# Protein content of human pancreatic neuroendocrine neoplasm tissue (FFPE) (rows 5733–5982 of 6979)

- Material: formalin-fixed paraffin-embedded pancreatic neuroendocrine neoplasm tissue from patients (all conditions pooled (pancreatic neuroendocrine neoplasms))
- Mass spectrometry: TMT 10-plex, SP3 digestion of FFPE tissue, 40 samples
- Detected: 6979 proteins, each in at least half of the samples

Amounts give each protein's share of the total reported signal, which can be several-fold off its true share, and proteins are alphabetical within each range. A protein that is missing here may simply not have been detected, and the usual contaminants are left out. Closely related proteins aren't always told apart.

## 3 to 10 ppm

| gene | accession | protein name |
| --- | --- | --- |
| ABHD14A | Q9BUJ0 | Protein ABHD14A |
| ABI3 | Q9P2A4 | ABI gene family member 3 |
| ABTB3 | A6QL63 | Ankyrin repeat- and BTB/POZ domain-containing protein 3 |
| ACAN | P16112 | Aggrecan core protein |
| ADAMTSL1 | Q8N6G6 | ADAMTS-like protein 1 |
| ADAMTSL4 | Q6UY14 | ADAMTS-like protein 4 |
| ADCK1 | Q86TW2 | AarF domain-containing protein kinase 1 |
| AGAP1 | Q9UPQ3 | Arf-GAP with GTPase, ANK repeat and PH domain-containing protein 1 |
| AKTIP | Q9H8T0 | AKT-interacting protein |
| ALG14 | Q96F25 | UDP-N-acetylglucosamine transferase subunit ALG14 |
| AMFR | Q9UKV5 | E3 ubiquitin-protein ligase AMFR |
| AMOT | Q4VCS5 | Angiomotin |
| ANLN | Q9NQW6 | Anillin |
| AP1AR | Q63HQ0 | AP-1 complex-associated regulatory protein |
| AP5M1 | Q9H0R1 | AP-5 complex subunit mu-1 |
| APC2 | O95996 | Adenomatous polyposis coli protein 2 |
| ARHGAP10 | A1A4S6 | Rho GTPase-activating protein 10 |
| ARL6IP1 | Q15041 | ADP-ribosylation factor-like protein 6-interacting protein 1 |
| ATP5MJ | P56378 | ATP synthase F(0) complex subunit j, mitochondrial |
| ATP6V0A2 | Q9Y487 | V-type proton ATPase 116 kDa subunit a 2 |
| ATRAID | Q6UW56 | All-trans retinoic acid-induced differentiation factor |
| BCCIP | Q9P287 | BRCA2 and CDKN1A-interacting protein |
| BCL7A | Q4VC05 | B-cell CLL/lymphoma 7 protein family member A |
| BLTP1 | Q2LD37 | Bridge-like lipid transfer protein family member 1 |
| BTN3A3 | O00478 | Butyrophilin subfamily 3 member A3 |
| BUB1B | O60566 | Mitotic checkpoint serine/threonine-protein kinase BUB1 beta |
| C1GALT1C1 | Q96EU7 | C1GALT1-specific chaperone 1 |
| C9orf72 | Q96LT7 | Guanine nucleotide exchange factor C9orf72 |
| CARMIL2 | Q6F5E8 | Capping protein, Arp2/3 and myosin-I linker protein 2 |
| CBL | P22681 | E3 ubiquitin-protein ligase CBL |
| CCDC158 | Q5M9N0 | Coiled-coil domain-containing protein 158 |
| CCDC80 | Q76M96 | Coiled-coil domain-containing protein 80 |
| CCDC88C | Q9P219 | Protein Daple |
| CCM2 | Q9BSQ5 | Cerebral cavernous malformations 2 protein |
| CDKN2A | P42771 | Cyclin-dependent kinase inhibitor 2A |
| CEACAM1 | P13688 | Cell adhesion molecule CEACAM1 |
| CELA3A | P09093 | Chymotrypsin-like elastase family member 3A |
| CENPB | P07199 | Major centromere autoantigen B |
| CEP43 | O95684 | Centrosomal protein 43 |
| CEP44 | Q9C0F1 | Centrosomal protein of 44 kDa |
| CFAP298 | P57076 | Cilia- and flagella-associated protein 298 |
| CFAP410 | O43822 | Cilia- and flagella-associated protein 410 |
| CHCHD1 | Q96BP2 | Small ribosomal subunit protein mS37 |
| CHCHD5 | Q9BSY4 | Coiled-coil-helix-coiled-coil-helix domain-containing protein 5 |
| CHD6 | Q8TD26 | Chromodomain-helicase-DNA-binding protein 6 |
| CHMP6 | Q96FZ7 | Charged multivesicular body protein 6 |
| CIAO2B | Q9Y3D0 | Cytosolic iron-sulfur assembly component 2B |
| CIR1 | Q86X95 | Corepressor interacting with RBPJ 1 |
| CIZ1 | Q9ULV3 | Cip1-interacting zinc finger protein |
| CLSTN3 | Q9BQT9 | Calsyntenin-3 |
| CMIP | Q8IY22 | C-Maf-inducing protein |
| COBL | O75128 | Protein cordon-bleu |
| COQ7 | Q99807 | NADPH-dependent 3-demethoxyubiquinone 3-hydroxylase, mitochondrial |
| COX19 | Q49B96 | Cytochrome c oxidase assembly protein COX19 |
| CPN1 | P15169 | Carboxypeptidase N catalytic chain |
| CYBA | P13498 | Cytochrome b-245 light chain |
| DAXX | Q9UER7 | Death domain-associated protein 6 |
| DDA1 | Q9BW61 | DET1- and DDB1-associated protein 1 |
| DDX55 | Q8NHQ9 | ATP-dependent RNA helicase DDX55 |
| DHX37 | Q8IY37 | Probable ATP-dependent RNA helicase DHX37 |
| DHX40 | Q8IX18 | Probable ATP-dependent RNA helicase DHX40 |
| DOCK11 | Q5JSL3 | Dedicator of cytokinesis protein 11 |
| DYM | Q7RTS9 | Dymeclin |
| EED | O75530 | Polycomb protein EED |
| EHMT1 | Q9H9B1 | Histone-lysine N-methyltransferase EHMT1 |
| ELF1 | P32519 | ETS-related transcription factor Elf-1 |
| ENO3 | P13929 | Beta-enolase |
| EPB41L5 | Q9HCM4 | Band 4.1-like protein 5 |
| EPS8L3 | Q8TE67 | Epidermal growth factor receptor kinase substrate 8-like protein 3 |
| FBXL18 | Q96ME1 | F-box/LRR-repeat protein 18 |
| FBXW8 | Q8N3Y1 | F-box/WD repeat-containing protein 8 |
| FOXO3 | O43524 | Forkhead box protein O3 |
| FRK | P42685 | Tyrosine-protein kinase FRK |
| FRMD8 | Q9BZ67 | FERM domain-containing protein 8 |
| GAB2 | Q9UQC2 | GRB2-associated-binding protein 2 |
| GATAD1 | Q8WUU5 | GATA zinc finger domain-containing protein 1 |
| GBA2 | Q9HCG7 | Non-lysosomal glucosylceramidase |
| GEMIN8 | Q9NWZ8 | Gem-associated protein 8 |
| GGACT | Q9BVM4 | Gamma-glutamylaminecyclotransferase |
| GLCE | O94923 | D-glucuronyl C5-epimerase |
| GLDC | P23378 | Glycine dehydrogenase (decarboxylating), mitochondrial |
| GNA12 | Q03113 | Guanine nucleotide-binding protein subunit alpha-12 |
| GPRASP2 | Q96D09 | G-protein coupled receptor-associated sorting protein 2 |
| GPSM1 | Q86YR5 | G-protein-signaling modulator 1 |
| GSDME | O60443 | Gasdermin-E |
| GSTM1 | P09488 | Glutathione S-transferase Mu 1 |
| GTF2E1 | P29083 | General transcription factor IIE subunit 1 |
| GVINP1 | Q7Z2Y8 | Interferon-induced very large GTPase 1 |
| HERC1 | Q15751 | Probable E3 ubiquitin-protein ligase HERC1 |
| HS3ST3B1 | Q9Y662 | Heparan sulfate glucosamine 3-O-sulfotransferase 3B1 |
| HSPA12B | Q96MM6 | Heat shock 70 kDa protein 12B |
| IGFBPL1 | Q8WX77 | Insulin-like growth factor-binding protein-like 1 |
| IGKV1-39 | P01597 | Immunoglobulin kappa variable 1-39 |
| IGKV2-30 | P06310 | Immunoglobulin kappa variable 2-30 |
| IGLV3-19 | P01714 | Immunoglobulin lambda variable 3-19 |
| IPO13 | O94829 | Importin-13 |
| IQSEC3 | Q9UPP2 | IQ motif and SEC7 domain-containing protein 3 |
| IRF6 | O14896 | Interferon regulatory factor 6 |
| ITGAM | P11215 | Integrin alpha-M |
| ITGAX | P20702 | Integrin alpha-X |
| IVNS1ABP | Q9Y6Y0 | Influenza virus NS1A-binding protein |
| JPH1 | Q9HDC5 | Junctophilin-1 |
| JPH2 | Q9BR39 | Junctophilin-2 |
| JTB | O76095 | Protein JTB |
| KIF22 | Q14807 | Kinesin-like protein KIF22 |
| KLF16 | Q9BXK1 | Krueppel-like factor 16 |
| KNOP1 | Q1ED39 | Lysine-rich nucleolar protein 1 |
| LAMA1 | P25391 | Laminin subunit alpha-1 |
| LAMC3 | Q9Y6N6 | Laminin subunit gamma-3 |
| LCN2 | P80188 | Neutrophil gelatinase-associated lipocalin |
| LFNG | Q8NES3 | Beta-1,3-N-acetylglucosaminyltransferase lunatic fringe |
| LIMS2 | Q7Z4I7 | LIM and senescent cell antigen-like-containing domain protein 2 |
| LIX1L | Q8IVB5 | LIX1-like protein |
| LRRC1 | Q9BTT6 | Leucine-rich repeat-containing protein 1 |
| LRRC42 | Q9Y546 | Leucine-rich repeat-containing protein 42 |
| LRRC4B | Q9NT99 | Leucine-rich repeat-containing protein 4B |
| LRWD1 | Q9UFC0 | Leucine-rich repeat and WD repeat-containing protein 1 |
| MACROD2 | A1Z1Q3 | ADP-ribose glycohydrolase MACROD2 |
| MAP3K20 | Q9NYL2 | Mitogen-activated protein kinase kinase kinase 20 |
| MAP3K7 | O43318 | Mitogen-activated protein kinase kinase kinase 7 |
| MAPK10 | P53779 | Mitogen-activated protein kinase 10 |
| MAST3 | O60307 | Microtubule-associated serine/threonine-protein kinase 3 |
| MBLAC1 | A4D2B0 | Metallo-beta-lactamase domain-containing protein 1 |
| MED30 | Q96HR3 | Mediator of RNA polymerase II transcription subunit 30 |
| MED4 | Q9NPJ6 | Mediator of RNA polymerase II transcription subunit 4 |
| MEGF6 | O75095 | Multiple epidermal growth factor-like domains protein 6 |
| MELTF | P08582 | Melanotransferrin |
| MFSD1 | Q9H3U5 | Lysosomal dipeptide transporter MFSD1 |
| MIGA1 | Q8NAN2 | Mitoguardin 1 |
| MMP15 | P51511 | Matrix metalloproteinase-15 |
| MPP7 | Q5T2T1 | MAGUK p55 subfamily member 7 |
| MTHFR | P42898 | Methylenetetrahydrofolate reductase (NADPH) |
| MTMR7 | Q9Y216 | Phosphatidylinositol-3-phosphate phosphatase MTMR7 |
| MYO10 | Q9HD67 | Unconventional myosin-X |
| NCF1B | A6NI72 | Putative neutrophil cytosol factor 1B |
| NDEL1 | Q9GZM8 | Nuclear distribution protein nudE-like 1 |
| NEK7 | Q8TDX7 | Serine/threonine-protein kinase Nek7 |
| NF2 | P35240 | Merlin |
| NFATC2IP | Q8NCF5 | NFATC2-interacting protein |
| NKAP | Q8N5F7 | NF-kappa-B-activating protein |
| NKIRAS2 | Q9NYR9 | NF-kappa-B inhibitor-interacting Ras-like protein 2 |
| NKX6-3 | A6NJ46 | Homeobox protein Nkx-6.3 |
| NPM3 | O75607 | Nucleoplasmin-3 |
| NSUN5 | Q96P11 | 28S rRNA (cytosine-C(5))-methyltransferase |
| OSBPL3 | Q9H4L5 | Oxysterol-binding protein-related protein 3 |
| OXA1L | Q15070 | Mitochondrial inner membrane protein OXA1L |
| PARVB | Q9HBI1 | Beta-parvin |
| PBK | Q96KB5 | Lymphokine-activated killer T-cell-originated protein kinase |
| PGAP4 | Q9BRR3 | GPI-N-acetylgalactosamine transferase PGAP4 |
| PHF10 | Q8WUB8 | PHD finger protein 10 |
| PHF20L1 | A8MW92 | PHD finger protein 20-like protein 1 |
| PIH1D1 | Q9NWS0 | PIH1 domain-containing protein 1 |
| PIP4P1 | Q86T03 | Type 1 phosphatidylinositol 4,5-bisphosphate 4-phosphatase |
| PIP5K1A | Q99755 | Phosphatidylinositol 4-phosphate 5-kinase type-1 alpha |
| PJA1 | Q8NG27 | E3 ubiquitin-protein ligase Praja-1 |
| PJA2 | O43164 | E3 ubiquitin-protein ligase Praja-2 |
| PLCL2 | Q9UPR0 | Inactive phospholipase C-like protein 2 |
| POLR2L | P62875 | DNA-directed RNA polymerases I, II, and III subunit RPABC5 |
| POP7 | O75817 | Ribonuclease P protein subunit p20 |
| PPM1K | Q8N3J5 | Protein phosphatase Mn(2+)-dependent 1K |
| PPP2CA | P67775 | Serine/threonine-protein phosphatase 2A catalytic subunit alpha isoform |
| PPP3CC | P48454 | Serine/threonine-protein phosphatase 2B catalytic subunit gamma isoform |
| PRDM1 | O75626 | PR domain zinc finger protein 1 |
| PRKCB | P05771 | Protein kinase C beta type |
| PRORP | O15091 | Mitochondrial ribonuclease P catalytic subunit |
| PSMG2 | Q969U7 | Proteasome assembly chaperone 2 |
| PTDSS2 | Q9BVG9 | Phosphatidylserine synthase 2 |
| R3HDM2 | Q9Y2K5 | R3H domain-containing protein 2 |
| RABGAP1L | B7ZAP0 | Rab GTPase-activating protein 1-like, isoform 10 |
| RABGEF1 | Q9UJ41 | Rab5 GDP/GTP exchange factor |
| RANBP9 | Q96S59 | Ran-binding protein 9 |
| RBIS | Q8N0T1 | Ribosomal biogenesis factor |
| RECQL5 | O94762 | ATP-dependent DNA helicase Q5 |
| RETREG2 | Q8NC44 | Reticulophagy regulator 2 |
| RIGI | O95786 | Antiviral innate immune response receptor RIG-I |
| RIPK1 | Q13546 | Receptor-interacting serine/threonine-protein kinase 1 |
| RNF126 | Q9BV68 | E3 ubiquitin-protein ligase RNF126 |
| RNF17 | Q9BXT8 | RING finger protein 17 |
| ROR2 | Q01974 | Tyrosine-protein kinase transmembrane receptor ROR2 |
| RPL22L1 | Q6P5R6 | Ribosomal protein eL22-like |
| RPS6KB1 | P23443 | Ribosomal protein S6 kinase beta-1 |
| RRP36 | Q96EU6 | Ribosomal RNA processing protein 36 homolog |
| SCAP | Q12770 | Sterol regulatory element-binding protein cleavage-activating protein |
| SCRN3 | Q0VDG4 | Secernin-3 |
| SDC1 | P18827 | Syndecan-1 |
| SDHAF3 | Q9NRP4 | Succinate dehydrogenase assembly factor 3, mitochondrial |
| SIGLEC1 | Q9BZZ2 | Sialoadhesin |
| SIN3B | O75182 | Paired amphipathic helix protein Sin3b |
| SLC25A19 | Q9HC21 | Mitochondrial thiamine pyrophosphate carrier |
| SLC33A1 | O00400 | Acetyl-coenzyme A transporter 1 |
| SLC35D1 | Q9NTN3 | Nucleotide sugar transporter SLC35D1 |
| SLC39A11 | Q8N1S5 | Zinc transporter ZIP11 |
| SLFN11 | Q7Z7L1 | Schlafen family member 11 |
| SMARCAD1 | Q9H4L7 | SWI/SNF-related matrix-associated actin-dependent regulator of chromatin subfamily A containing DEAD/H box 1 |
| SMARCD1 | Q96GM5 | SWI/SNF-related matrix-associated actin-dependent regulator of chromatin subfamily D member 1 |
| SMG9 | Q9H0W8 | Nonsense-mediated mRNA decay factor SMG9 |
| SPAG7 | O75391 | Sperm-associated antigen 7 |
| SPICE1 | Q8N0Z3 | Spindle and centriole-associated protein 1 |
| SPINK1 | P00995 | Serine protease inhibitor Kazal-type 1 |
| SPON2 | Q9BUD6 | Spondin-2 |
| SRPX2 | O60687 | Sushi repeat-containing protein SRPX2 |
| SSBP2 | P81877 | Single-stranded DNA-binding protein 2 |
| SSNA1 | O43805 | Microtubule nucleation factor SSNA1 |
| SSU72 | Q9NP77 | RNA polymerase II subunit A C-terminal domain phosphatase SSU72 |
| STARD3NL | O95772 | STARD3 N-terminal-like protein |
| STK25 | O00506 | Serine/threonine-protein kinase 25 |
| SULT2A1 | Q06520 | Sulfotransferase 2A1 |
| SYTL4 | Q96C24 | Synaptotagmin-like protein 4 |
| TACC3 | Q9Y6A5 | Transforming acidic coiled-coil-containing protein 3 |
| TARBP2 | Q15633 | RISC-loading complex subunit TARBP2 |
| TBC1D20 | Q96BZ9 | TBC1 domain family member 20 |
| TCEA2 | Q15560 | Transcription elongation factor A protein 2 |
| TFB2M | Q9H5Q4 | Dimethyladenosine transferase 2, mitochondrial |
| TMEM238 | C9JI98 | Transmembrane protein 238 |
| TMEM63A | O94886 | Mechanosensitive cation channel TMEM63A |
| TMEM63B | Q5T3F8 | Mechanosensitive cation channel TMEM63B |
| TPBG | Q13641 | Trophoblast glycoprotein |
| TPX2 | Q9ULW0 | Targeting protein for Xklp2 |
| TRIM65 | Q6PJ69 | E3 ubiquitin-protein ligase TRIM65 |
| TSPAN3 | O60637 | Tetraspanin-3 |
| TTC4 | O95801 | Tetratricopeptide repeat protein 4 |
| TYK2 | P29597 | Non-receptor tyrosine-protein kinase TYK2 |
| UBE2R2 | Q712K3 | Ubiquitin-conjugating enzyme E2 R2 |
| UBE2T | Q9NPD8 | Ubiquitin-conjugating enzyme E2 T |
| UCN3 | Q969E3 | Urocortin-3 |
| UNG | P13051 | Uracil-DNA glycosylase |
| UQCC1 | Q9NVA1 | Ubiquinol-cytochrome c reductase complex assembly factor 1 |
| URB1 | O60287 | Nucleolar pre-ribosomal-associated protein 1 |
| USP20 | Q9Y2K6 | Ubiquitin carboxyl-terminal hydrolase 20 |
| USP6NL | Q92738 | USP6 N-terminal-like protein |
| UVRAG | Q9P2Y5 | UV radiation resistance-associated gene protein |
| VARS2 | Q5ST30 | Valine--tRNA ligase, mitochondrial |
| VEZF1 | Q14119 | Vascular endothelial zinc finger 1 |
| VLDLR | P98155 | Very low-density lipoprotein receptor |
| VPS72 | Q15906 | Vacuolar protein sorting-associated protein 72 homolog |
| WBP4 | O75554 | WW domain-binding protein 4 |
| WDR20 | Q8TBZ3 | WD repeat-containing protein 20 |
| WDR45B | Q5MNZ6 | WD repeat domain phosphoinositide-interacting protein 3 |
| WDR54 | Q9H977 | WD repeat-containing protein 54 |
| WRAP53 | Q9BUR4 | Telomerase Cajal body protein 1 |
| WWOX | Q9NZC7 | WW domain-containing oxidoreductase |
| YEATS4 | O95619 | YEATS domain-containing protein 4 |
| YIPF3 | Q9GZM5 | Protein YIPF3 |
| YIPF4 | Q9BSR8 | Protein YIPF4 |
| ZAP70 | P43403 | Tyrosine-protein kinase ZAP-70 |
| ZDHHC20 | Q5W0Z9 | Palmitoyltransferase ZDHHC20 |
| ZNF143 | P52747 | Zinc finger protein 143 |
| ZNF579 | Q8NAF0 | Zinc finger protein 579 |
| ZNF740 | Q8NDX6 | Zinc finger protein 740 |
| ZNF800 | Q2TB10 | Zinc finger protein 800 |